== Ergosterol biosynthetic protein 28 homolog (Erg28) in Mus musculus ==

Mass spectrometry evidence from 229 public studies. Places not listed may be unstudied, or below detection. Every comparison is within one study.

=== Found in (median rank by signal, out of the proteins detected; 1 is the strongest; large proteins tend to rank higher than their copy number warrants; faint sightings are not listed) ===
• primary neurons | rank 420 of 9200 (1 study)
• colon (Mus musculus with Citrobacter rodentium) | rank 930 of 4700 (1 study)
• pancreatic cancer organoids | rank 1000 of 5100 (1 study)
• hematopoietic progenitor cells | rank 1400 of 6600 (1 study)
• spinal cord stem cell cultures | rank 1700 of 7700 (1 study)
• spinal cord neural stem cells | rank 1500 of 5400 (1 study)
• γδT17 cells | rank 1600 of 6100 (1 study)
• sciatic nerve | rank 1700 of 7000 (3 studies, 1100 to 1900)
• CD4+ T cells | rank 1900 of 7200 (4 studies, 1500 to 4100)
• testis | rank 2000 of 7800 (2 studies, 1800 to 2200)
• splenic red pulp macrophages | rank 1900 of 6400 (1 study)
• cortical cultures (Mus musculus with Human alphaherpesvirus 1) | rank 1500 of 4100 (1 study)
• cerebellum | rank 1900 of 6000 (5 studies, 1300 to 3300)
• gastric epithelial cells | rank 1600 of 4400 (1 study)
• cytotoxic T cells | rank 2100 of 6800 (3 studies, 1800 to 2600)
• intestinal organoids | rank 1900 of 5300 (2 studies, 1800 to 1900)
• cortical neurons | rank 2000 of 6000 (5 studies, 870 to 5400)
• cortical cultures | rank 1700 of 4200 (1 study)
• cardiac outflow tract | rank 2100 of 6200 (1 study)
• microglia | rank 2000 of 6000 (3 studies, 1600 to 3400)
• MII oocytes | rank 2000 of 5200 (2 studies, 1300 to 2600)
• marginal zone B cells | rank 2000 of 4900 (1 study)
• splenic marginal zone B cells | rank 2000 of 4900 (1 study)
• retina | rank 2200 of 5900 (6 studies, 1800 to 3800)
• intestinal epithelial cells | rank 2400 of 7300 (1 study)
• liver | rank 2200 of 5300 (54 studies, middle half 1800 to 2800)
• C2C12 cells | rank 2500 of 7200 (1 study)
• ileum | rank 2400 of 6100 (1 study)
• colon | rank 2700 of 7500 (5 studies, 1600 to 4300)
• CD8+ T cells | rank 2600 of 7100 (7 studies, 1600 to 4800)
• liver-recruited macrophages | rank 2200 of 4600 (1 study)
• hepatocytes | rank 2600 of 6600 (3 studies, 1400 to 4100)
• thymus | rank 2900 of 7900 (2 studies, 2500 to 3200)
• cultured microglia | rank 2800 of 7000 (1 study)
• small intestine epithelium | rank 2200 of 4200 (2 studies, 2100 to 2300)
• dorsal root ganglion | rank 3000 of 7900 (3 studies, 2000 to 3400)
• small cell lung cancer cells | rank 2600 of 5700 (1 study)
• colon epithelium (Mus musculus with Citrobacter rodentium) | rank 2800 of 6300 (1 study)
• distal colon | rank 2700 of 6000 (1 study)
• hippocampal neurons | rank 3000 of 7300 (2 studies, 2200 to 3900)
• lymph node T cells | rank 3000 of 7000 (1 study)
• proximal colon | rank 2800 of 5900 (1 study)
• colon epithelial cells | rank 2800 of 5800 (4 studies, 1800 to 3600)
• peritoneal macrophages | rank 3100 of 6800 (1 study)
• late 2-cell embryo | rank 2700 of 5200 (2 studies, 2600 to 2800)
• BV-2 cells | rank 3100 of 7100 (2 studies, 2300 to 4000)
• alveolar macrophages | rank 2400 of 4000 (1 study)
• embryonic fibroblasts | rank 3100 of 6900 (10 studies, middle half 2600 to 3400)
• kidney tubules | rank 3000 of 6100 (2 studies, 2600 to 3300)
• kidney | rank 3400 of 7700 (6 studies, 2300 to 5500)
• MutuDC cells | rank 3100 of 6400 (1 study)
• calvarial osteoblasts | rank 2800 of 4800 (1 study)
• brain endothelial cells | rank 3100 of 5800 (2 studies, 3000 to 3200)
• Th2 cells | rank 3500 of 7100 (1 study)
• J774A.1 cells | rank 3200 of 5900 (1 study)
• subcutaneous adipose tissue | rank 3900 of 8700 (1 study)
• hippocampus | rank 3400 of 6700 (10 studies, middle half 3000 to 4000)
• embryonic stem cells | rank 3100 of 5500 (6 studies, 2100 to 4100)
• cortex | rank 3600 of 6700 (1 study)
• pancreas | rank 3800 of 7400 (2 studies, 2800 to 4800)
• lung fibroblasts | rank 3700 of 7100 (1 study)
• bone marrow-derived macrophages | rank 3600 of 6400 (4 studies, 2700 to 5400)
• jejunum | rank 3900 of 7600 (2 studies, 3200 to 4700)
• NIH-3T3 cells | rank 3700 of 6800 (2 studies, 2900 to 4500)
• brain | rank 3900 of 7200 (10 studies, middle half 3200 to 4300)
• cultured hippocampal neurons | rank 3000 of 4400 (1 study)
• visceral adipose tissue | rank 4300 of 8700 (1 study)
• LM3 cells | rank 3500 of 5800 (1 study)
• gastruloids | rank 3500 of 5500 (1 study)
• fibroblasts | rank 4200 of 7900 (1 study)
• small intestine | rank 3600 of 6000 (2 studies, 2700 to 4600)
• activated B cells | rank 4300 of 7800 (2 studies, 2800 to 5800)
• kidney glomerulus | rank 4600 of 8800 (1 study)
• head | rank 3700 of 5800 (1 study)
• tenocytes | rank 3900 of 6200 (1 study)
• pancreatic epithelial cells | rank 3600 of 5400 (1 study)
• gonadal white adipocytes | rank 4500 of 7600 (1 study)
• thalamus | rank 4900 of 8800 (1 study)
• cerebral cortex | rank 4400 of 7000 (3 studies, 3000 to 4600)
• stomach | rank 4600 of 7700 (2 studies, 4400 to 4900)
• thoracic aorta | rank 4700 of 7900 (1 study)
• T cells | rank 4400 of 6800 (2 studies, 3800 to 5000)
• Th17 cells | rank 4200 of 6000 (1 study)
• striatum | rank 4900 of 8300 (2 studies, 4700 to 5100)
• MIN6 cells | rank 4900 of 8300 (1 study)
• ovary | rank 4500 of 6900 (2 studies, 4000 to 5000)
• intestine | rank 4900 of 8000 (1 study)
• ML-1 cells | rank 4700 of 7000 (1 study)
• pancreatic cancer cells | rank 4700 of 7100 (1 study)
• Hepa 1-6 cells | rank 4900 of 7800 (1 study)
• spleen | rank 5100 of 8300 (5 studies, 2300 to 5700)
• glomeruli | rank 5600 of 9700 (1 study)
• lung | rank 5200 of 8400 (3 studies, 3600 to 5500)
• brown adipose tissue | rank 5100 of 7900 (1 study)
• anterior presomitic mesoderm | rank 5000 of 7500 (1 study)
• somites | rank 5000 of 7500 (1 study)
• IMG microglial cells | rank 5300 of 7800 (2 studies, 5100 to 5500)
• B16-F10 cells | rank 5200 of 7400 (1 study)

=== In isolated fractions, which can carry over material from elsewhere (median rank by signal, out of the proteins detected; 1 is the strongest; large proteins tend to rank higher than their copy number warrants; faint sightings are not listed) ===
• bone marrow, membranes | rank 1300 of 8500 (1 study)
• lung, extracellular vesicles | rank 740 of 2600 (1 study)
• cortical neuron soma, soma | rank 1100 of 5800 (1 study)
• liver, mitochondria | rank 800 of 2700 (1 study)
• brain microvessels, microvascular fragments | rank 1600 of 9100 (1 study)
• cortical neuron neurites, neurites | rank 1300 of 4500 (1 study)
• C2C12 cells, nucleus | rank 1600 of 5800 (1 study)
• small intestinal epithelial cells, membranes | rank 1900 of 6400 (1 study)

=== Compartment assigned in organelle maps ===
• endoplasmic reticulum and golgi apparatus | E14TG2a cells

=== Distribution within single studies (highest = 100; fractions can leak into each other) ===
• microglia 100, BV-2 cells 84, cultured microglia 47
• cerebellum 100, hippocampus 36, cerebral cortex 31
• liver 100, brain 48, kidney 46
• sciatic nerve 100, dorsal root ganglion 40, dorsal spinal cord 11
• fractions of neural stem cells: nucleus 100, whole 75, cytosol 20
• fractions of 4T1 cells: blebbisomes 100, 2800 g pellet 98, motile vesicles 74, large extracellular vesicles 32

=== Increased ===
• LPS + IL-4 stimulation vs naive, in primary B cells from mouse lymph nodes, activated in culture: quantified only in LPS + IL-4 (n=3)
• activated vs naive, in primary B cells from mouse lymph nodes: 2.8× (n=3)
• LPS and IL-4 (24 h) vs naive, in CD19+ B cells sorted from lymph nodes of adult C57BL/6 mice: 1.6× (n=3)
• anti-CD40 + IL-4 (40 h) vs naive, in B cells purified from lymph nodes of adult C57BL/6 mice: 2.5× (n=3)
• anti-IgM + anti-CD40 (40 h) vs naive, in B cells purified from lymph nodes of adult C57BL/6 mice: 1.5× (n=3)
• anti-IgM + anti-CD40 + IL-4 (40 h) vs naive, in B cells purified from lymph nodes of adult C57BL/6 mice: 2.3× (n=3)
• anti-IgM + IL-4 (40 h) vs naive, in B cells purified from lymph nodes of adult C57BL/6 mice: 2.3× (n=3)
• sorafenib vs DMSO, in C2C12 mouse myotubes: 1.8× (n=3)
• Apc/Smad4 intestinal cancer cachexia vs wild-type littermates, males, in liver of C57BL/6N-background mice: 1.8× (n=2)
• SEKI melanoma xenograft cachexia vs tumour-free controls, males, in liver of BALB/c nude mice: 1.3× (n=2)
• IMT vs vehicle, both on a high-fat diet, in liver tissue of adult male C57BL/6N mice on a high-fat diet: 1.5× (n=3)
• IgE and IL-33 vs untreated, in cultured primary mouse mast cells: 1.6× (n=4)
• IL-4 and IL-33 vs untreated, in cultured primary mouse mast cells: 2.8× (n=4)
• IgE, IL-4 and IL-33 vs untreated, in cultured primary mouse mast cells: 3.5× (n=4)
• CpG vs mock, in MutuDC dendritic cell line from mouse: 2.4× (n=3)
• day 3 vs day 1 after plating, Erk1 R84S, in NIH3T3 mouse fibroblast stable clones expressing human Erk1: 2.4× (n=3)
• fluvastatin pre-treatment vs none, both LPS + IL-4 in normal medium, in splenic B cells from adult C57BL/6J mice: 1.6× (n=4)
• fluvastatin pre-treatment vs none, both LPS + IL-4 in cholesterol-free medium, in splenic B cells from adult C57BL/6J mice: 1.7× (n=4)

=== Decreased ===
• Myc knockout vs control, in splenic follicular B cells from mice, sorted and activated in culture with anti-IgM and IL-4 for 24 h: 1.6× (n=3)
• Spg11 knockout vs wild type, both after LPS priming and intracellular LPS, in 20,000×g organelle pellet of bone marrow-derived macrophages from mice: 1.7× (n=4)
• FOXK1 overexpression vs empty vector, both activated with CD3/CD28 for 48 h, in primary CD4+ T cells from mice transduced with a Foxk1 vector vs primary CD4+ T cells from mice transduced with an empty vector: 1.6× (n=4)
• SCF (1 h) vs vehicle, in ex vivo lumbar dorsal root ganglia of adult male C57BL/6 mice: 1.7× (n=5)
• CDAHFD vs regular chow, in liver of mice: 1.9× (n=6)
• 2% cholesterol vs none, both Coasy ASO on CDAHFD, in liver of mice: 2.1× (n=6)
• CCl4 vs olive oil control, in liver of male C57BL/6 mice: 1.6× (n=3)
• advanced NASH (fibrotic) vs normal, in liver of mice: 2.4× (n=8)
• liver-specific Lonp1 knockout vs wild type, in liver of mice: 1.6× (n=3)
• long-acting glucagon analogue vs vehicle, chow diet, in liver of mice: 2× (n=4)
• long-acting glucagon analogue vs vehicle, wild type on high-fat diet, in liver of mice: 2.5× (n=4)
• HCC recurrence vs no recurrence, in distant normal liver tissue of mice with hepatocellular carcinoma: 1.7× (n=7)
• high-fat diet vs normal chow diet, in liver of mice: 1.6× (n=8)
• 14-week-old vs 4-week-old females, in sciatic nerve of C57BL/6J mice: 1.9× (n=3)
• zileuton vs vehicle gel, both with imiquimod, in back skin of adult mice: 1.6× (n=6)

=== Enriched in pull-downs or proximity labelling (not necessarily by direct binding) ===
• PSD95 intrabody-TurboID vs control TurboID, wild-type mice, 6 months, in biotinylated proteins captured from hippocampal CA1 pyramidal neurons of mice: quantified only in WT 6m PSD95 (n=4)
• PSD95 intrabody-TurboID vs control TurboID, AppNL-G-F mice, 6 months, in biotinylated proteins captured from hippocampal CA1 pyramidal neurons of mice: 2.5× (n=4)
• PSD95 intrabody-TurboID vs control TurboID, in biotinylated proteins captured from hippocampal CA1 pyramidal neurons of mice: 2.6× (n=4)

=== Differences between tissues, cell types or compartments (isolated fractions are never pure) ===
• MoVes vs large EVs, in extracellular vesicles from mouse 4T1 breast cancer cells: 1.7× higher (n=3)
• dorsal spinal cord vs dorsal root ganglia, in Mus musculus: 3.4× lower (n=6)
• kidney vs liver, ZT7, in Mus musculus nuclear extract: quantified only in Liver ZT7 (n=3)
• liver vs brain, in Mus musculus: 2.8× higher (n=2)
• liver vs brain, in Mus musculus: 2.1× higher (n=2)
• lung vs liver, ZT7, in Mus musculus nuclear extract: quantified only in Liver ZT7 (n=3)
• nucleus vs cytosol, in mouse neural stem cells: 3.8× higher (n=4)
• exosomes vs parental cell lysate, in Mus musculus T-cell blasts: 6.1× higher (n=3)
• exosomes vs parental cell lysate, in Mus musculus T-cell blasts: 3.3× higher (n=3)